Os01g0111200, Os01g0111200 protein, Oryza sativa

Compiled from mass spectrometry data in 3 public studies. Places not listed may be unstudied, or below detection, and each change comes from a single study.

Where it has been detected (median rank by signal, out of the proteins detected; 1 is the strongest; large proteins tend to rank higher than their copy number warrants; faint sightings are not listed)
cultured cells — rank 1100 of 1900 (1 study)
leaf — rank 2500 of 7700 (2 studies, 1800 to 3100)
seed — rank 3400 of 6000 (1 study)